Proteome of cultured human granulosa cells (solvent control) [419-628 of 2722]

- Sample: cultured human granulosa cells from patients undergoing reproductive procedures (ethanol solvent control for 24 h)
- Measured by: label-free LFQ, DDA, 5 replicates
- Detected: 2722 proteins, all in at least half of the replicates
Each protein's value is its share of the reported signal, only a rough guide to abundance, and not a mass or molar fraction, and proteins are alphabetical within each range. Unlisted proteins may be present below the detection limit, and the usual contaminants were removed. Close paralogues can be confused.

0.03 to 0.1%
- Arylacetamide deacetylase (AADAC)
- Alanine--tRNA ligase, cytoplasmic (AARS1)
- Medium-chain specific acyl-CoA dehydrogenase, mitochondrial (ACADM)
- Acetyl-CoA acetyltransferase, cytosolic (ACAT2)
- Actin-related protein 2 (ACTR2)
- Adenylate kinase isoenzyme 1 (AK1)
- Adenylate kinase 2, mitochondrial (AK2)
- GTP:AMP phosphotransferase AK3, mitochondrial (AK3)
- Adenylate kinase 4, mitochondrial (AK4)
- Aldo-keto reductase family 1 member A1 (AKR1A1)
- CD166 antigen (ALCAM)
- Delta-1-pyrroline-5-carboxylate synthase (ALDH18A1)
- AP-2 complex subunit alpha-1 (AP2A1)
- Coatomer subunit delta (ARCN1)
- ADP-ribosylation factor 4 (ARF4)
- Actin-related protein 2/3 complex subunit 3 (ARPC3)
- ATPase inhibitor, mitochondrial (ATP5IF1)
- ATP synthase peripheral stalk subunit b, mitochondrial (ATP5PB)
- V-type proton ATPase catalytic subunit A (ATP6V1A)
- Beta-2-microglobulin (B2M)
- Calretinin (CALB2)
- Calpain-2 catalytic subunit (CAPN2)
- Catalase (CAT)
- Carbonyl reductase [NADPH] 1 (CBR1)
- MICOS complex subunit MIC19 (CHCHD3)
- Calponin-3 (CNN3)
- Coatomer subunit beta (COPB1)
- Coronin-1C (CORO1C)
- Coactosin-like protein (COTL1)
- Cytochrome c oxidase subunit 5B, mitochondrial (COX5B)
- Catenin beta-1 (CTNNB1)
- Cytochrome c (CYCS)
- N(G),N(G)-dimethylarginine dimethylaminohydrolase 1 (DDAH1)
- Dolichyl-diphosphooligosaccharide--protein glycosyltransferase 48 kDa subunit (DDOST)
- ATP-dependent RNA helicase DDX1 (DDX1)
- Probable ATP-dependent RNA helicase DDX17 (DDX17)
- ATP-dependent RNA helicase DDX3X (DDX3X/DDX3Y)
- 7-dehydrocholesterol reductase (DHCR7)
- Dihydrolipoyllysine-residue succinyltransferase component of 2-oxoglutarate dehydrogenase complex, mitochondrial (DLST)
- Desmoplakin (DSP)
- Dynein light chain 2, cytoplasmic (DYNLL2)
- Elongation factor 1-beta (EEF1B2)
- 116 kDa U5 small nuclear ribonucleoprotein component (EFTUD2)
- Eukaryotic translation initiation factor 2 subunit 1 (EIF2S1)
- Eukaryotic translation initiation factor 3 subunit B (EIF3B)
- Eukaryotic translation initiation factor 3 subunit C (EIF3C/EIF3CL)
- Eukaryotic translation initiation factor 4H (EIF4H)
- Gamma-enolase (ENO2)
- Enhancer of rudimentary homolog (ERH)
- Endoplasmic reticulum resident protein 44 (ERP44)
- Extended synaptotagmin-1 (ESYT1)
- Squalene synthase (FDFT1)
- Peptidyl-prolyl cis-trans isomerase FKBP1A (FKBP1A)
- Peptidyl-prolyl cis-trans isomerase FKBP3 (FKBP3)
- Glutamine amidotransferase-like class 1 domain-containing protein 3, mitochondrial (GATD3)
- 1,4-alpha-glucan-branching enzyme (GBE1)
- Stalled ribosome sensor GCN1 (GCN1)
- Lactoylglutathione lyase (GLO1)
- Guanine nucleotide-binding protein G(i) subunit alpha-2 (GNAI2)
- N-acetylglucosamine-6-sulfatase (GNS)
- Glyoxylate reductase/hydroxypyruvate reductase (GRHPR)
- GrpE protein homolog 1, mitochondrial (GRPEL1)
- Glutathione S-transferase Mu 3 (GSTM3)
- Vigilin (HDLBP)
- Hydroxymethylglutaryl-CoA synthase, cytoplasmic (HMGCS1)
- Heterogeneous nuclear ribonucleoprotein D-like (HNRNPDL)
- Heterogeneous nuclear ribonucleoprotein R (HNRNPR)
- Heterogeneous nuclear ribonucleoprotein U-like protein 2 (HNRNPUL2)
- Heterochromatin protein 1-binding protein 3 (HP1BP3)
- 11-beta-hydroxysteroid dehydrogenase 1 (HSD11B1)
- Isocitrate dehydrogenase [NAD] subunit alpha, mitochondrial (IDH3A)
- Cation-independent mannose-6-phosphate receptor (IGF2R)
- Insulin-like growth factor-binding protein 7 (IGFBP7)
- Interleukin enhancer-binding factor 2 (ILF2)
- Integrin alpha-6 (ITGA6)
- Inositol 1,4,5-trisphosphate-gated calcium channel ITPR1 (ITPR1)
- Lysine--tRNA ligase (KARS1)
- KH domain-containing, RNA-binding, signal transduction-associated protein 1 (KHDRBS1)
- LIM and SH3 domain protein 1 (LASP1)
- Galectin-3 (LGALS3)
- Lamin-B2 (LMNB2)
- Lanosterol synthase (LSS)
- Mesencephalic astrocyte-derived neurotrophic factor (MANF)
- Microtubule-associated protein RP/EB family member 1 (MAPRE1)
- Methionine--tRNA ligase, cytoplasmic (MARS1)
- Methionine aminopeptidase 2 (METAP2)
- Microsomal glutathione S-transferase 1 (MGST1)
- C-1-tetrahydrofolate synthase, cytoplasmic (MTHFD1)
- Myeloid-derived growth factor (MYDGF)
- Myosin regulatory light chain 12B (MYL12B)
- Nucleosome assembly protein 1-like 1 (NAP1L1)
- Alpha-soluble NSF attachment protein (NAPA)
- Asparagine--tRNA ligase, cytoplasmic (NARS1)
- NADH-ubiquinone oxidoreductase 75 kDa subunit, mitochondrial (NDUFS1)
- Nucleoside diphosphate kinase B (NME2/NME2P1)
- NAD(P) transhydrogenase, mitochondrial (NNT)
- NPC intracellular cholesterol transporter 2 (NPC2)
- Sterol-4-alpha-carboxylate 3-dehydrogenase, decarboxylating (NSDHL)
- Vesicle-fusing ATPase (NSF)
- Nucleobindin-1 (NUCB1)
- Nuclear migration protein nudC (NUDC)
- Nuclear mitotic apparatus protein 1 (NUMA1)
- Prolyl 3-hydroxylase 1 (P3H1)
- Prolyl 4-hydroxylase subunit alpha-2 (P4HA2)
- Serine/threonine-protein kinase PAK 2 (PAK2)
- Bifunctional 3'-phosphoadenosine 5'-phosphosulfate synthase 2 (PAPSS2)
- Poly(rC)-binding protein 2 (PCBP2)
- Pyruvate dehydrogenase E1 component subunit beta, mitochondrial (PDHB)
- 6-phosphogluconolactonase (PGLS)
- D-3-phosphoglycerate dehydrogenase (PHGDH)
- Presequence protease, mitochondrial (PITRM1)
- Serine/threonine-protein phosphatase PP1-beta catalytic subunit (PPP1CB)
- Proteasome subunit alpha type-3 (PSMA3)
- Proteasome subunit alpha type-4 (PSMA4)
- Proteasome subunit alpha type-5 (PSMA5)
- Proteasome subunit alpha type-7 (PSMA7)
- 26S proteasome regulatory subunit 4 (PSMC1)
- 26S proteasome regulatory subunit 8 (PSMC5)
- 26S proteasome regulatory subunit 10B (PSMC6)
- 26S proteasome non-ATPase regulatory subunit 1 (PSMD1)
- 26S proteasome non-ATPase regulatory subunit 3 (PSMD3)
- Proteasome activator complex subunit 2 (PSME2)
- Prostaglandin E synthase 3 (PTGES3)
- Glutamine--tRNA ligase (QARS1)
- Ras-related protein Rab-14 (RAB14)
- Ras-related protein Rab-2A (RAB2A)
- Ras-related C3 botulinum toxin substrate 1 (RAC1/RAC3)
- Ras-related protein Rap-1b (RAP1B/RAP1BL)
- Arginine--tRNA ligase, cytoplasmic (RARS1)
- Large ribosomal subunit protein uL13 (RPL13A)
- Large ribosomal subunit protein eL19 (RPL19)
- Large ribosomal subunit protein eL21 (RPL21)
- Large ribosomal subunit protein eL22 (RPL22)
- Large ribosomal subunit protein uL14 (RPL23)
- Large ribosomal subunit protein eL31 (RPL31)
- Large ribosomal subunit protein uL29 (RPL35)
- Small ribosomal subunit protein uS15 (RPS13)
- Small ribosomal subunit protein uS9 (RPS16)
- Small ribosomal subunit protein eS17 (RPS17)
- Small ribosomal subunit protein eS21 (RPS21)
- Small ribosomal subunit protein eS25 (RPS25)
- Ribosomal protein eS27-like (RPS27L)
- Small ribosomal subunit protein uS7 (RPS5)
- RNA-splicing ligase RtcB homolog (RTCB)
- Protein transport protein Sec23A (SEC23A)
- Semaphorin-7A (SEMA7A)
- Septin-2 (SEPTIN2)
- Plasminogen activator inhibitor 2 (SERPINB2)
- Splicing factor 3B subunit 1 (SF3B1)
- SH3 domain-binding glutamic acid-rich-like protein 3 (SH3BGRL3)
- Tricarboxylate transport protein, mitochondrial (SLC25A1)
- Mitochondrial 2-oxoglutarate/malate carrier protein (SLC25A11)
- Electrogenic aspartate/glutamate antiporter SLC25A13, mitochondrial (SLC25A13)
- Amino acid transporter heavy chain SLC3A2 (SLC3A2)
- Sorbin and SH3 domain-containing protein 2 (SORBS2)
- SPARC (SPARC)
- Serine/arginine-rich splicing factor 1 (SRSF1)
- Lupus La protein (SSB)
- Single-stranded DNA-binding protein, mitochondrial (SSBP1)
- Steroidogenic acute regulatory protein, mitochondrial (STAR)
- Serine-threonine kinase receptor-associated protein (STRAP)
- Transaldolase (TALDO1)
- Threonine--tRNA ligase 1, cytoplasmic (TARS1)
- Tubulin-specific chaperone A (TBCA)
- Very-long-chain enoyl-CoA reductase (TECR)
- Transmembrane emp24 domain-containing protein 9 (TMED9)
- Mitochondrial import receptor subunit TOM70 (TOMM70)
- Tripeptidyl-peptidase 1 (TPP1)
- Nucleoprotein TPR (TPR)
- Translationally-controlled tumor protein (TPT1)
- Heat shock protein 75 kDa, mitochondrial (TRAP1)
- Tubulin beta-4A chain (TUBB4A)
- Tubulin beta-8 chain (TUBB8)
- Thioredoxin-like protein 1 (TXNL1)
- Ubiquitin-conjugating enzyme E2 N (UBE2N/UBE2NL)
- UDP-glucose 6-dehydrogenase (UGDH)
- Ubiquitin carboxyl-terminal hydrolase 5 (USP5)
- Non-selective voltage-gated ion channel VDAC3 (VDAC3)
- Vacuolar protein sorting-associated protein 35 (VPS35)

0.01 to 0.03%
- 4-aminobutyrate aminotransferase, mitochondrial (ABAT)
- Alkaline phosphatase, tissue-nonspecific isozyme (ALPL)
- ATP synthase F(1) complex subunit delta, mitochondrial (ATP5F1D)
- Caldesmon (CALD1)
- Protein canopy homolog 2 (CNPY2)
- Collagen alpha-1(IV) chain (COL4A1)
- Dynactin subunit 2 (DCTN2)
- Far upstream element-binding protein 1 (FUBP1)
- Golgin subfamily B member 1 (GOLGB1)
- Aspartate aminotransferase, cytoplasmic (GOT1)
- Inosine-5'-monophosphate dehydrogenase 2 (IMPDH2)
- Mitochondrial proton/calcium exchanger protein (LETM1)
- Mitochondrial carrier homolog 2 (MTCH2)
- Bifunctional phosphoribosylaminoimidazole carboxylase/phosphoribosylaminoimidazole succinocarboxamide synthetase (PAICS)
- Pyruvate dehydrogenase E1 component subunit alpha, somatic form, mitochondrial (PDHA1)
- ATP-dependent 6-phosphofructokinase, liver type (PFKL)
- Inorganic pyrophosphatase 2, mitochondrial (PPA2)
- cAMP-dependent protein kinase type II-beta regulatory subunit (PRKAR2B)
- 26S proteasome regulatory subunit 6A (PSMC3)
- 26S proteasome non-ATPase regulatory subunit 6 (PSMD6)
- Glycogen phosphorylase, brain form (PYGB)
- UV excision repair protein RAD23 homolog B (RAD23B)
- RNA-binding protein 14 (RBM14)
- Large ribosomal subunit protein uL5 (RPL11)
- Small ribosomal subunit protein eS28 (RPS28)
- Stearoyl-CoA desaturase 5 (SCD5)
- 45 kDa calcium-binding protein (SDF4)
- SERPINE1 mRNA-binding protein 1 (SERBP1)
- Small nuclear ribonucleoprotein Sm D2 (SNRPD2)
- Succinate--CoA ligase [ADP/GDP-forming] subunit alpha, mitochondrial (SUCLG1)
- Testin (TES)